# PF3D7_1003100 – Uncharacterized protein in Plasmodium falciparum

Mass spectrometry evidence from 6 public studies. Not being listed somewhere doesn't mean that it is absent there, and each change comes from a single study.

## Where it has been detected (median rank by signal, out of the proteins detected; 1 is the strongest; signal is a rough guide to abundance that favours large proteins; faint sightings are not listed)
* cultured cells (Plasmodium falciparum with Homo sapiens): no. 1100 of 2500 (1 study)
* cultured cells: no. 1300 of 3800 (2 studies, 480 to 2200)
* stage V gametocytes: no. 1300 of 2300 (1 study)
* gametocytes: no. 2500 of 4300 (1 study)
* asexual blood stage (Plasmodium falciparum with Homo sapiens): no. 3600 of 5900 (1 study)

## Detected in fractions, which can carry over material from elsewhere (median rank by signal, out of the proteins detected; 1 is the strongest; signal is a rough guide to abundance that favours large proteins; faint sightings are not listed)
* gametocytes, 45-60% sucrose fraction: no. 170 of 1700 (1 study)
* gametocytes, 35-45% sucrose fraction: no. 180 of 1700 (1 study)

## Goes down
* GD1 knockout vs wild type, day 5, in Plasmodium falciparum gametocytes in cultured human red blood cells: 2-fold (n=5)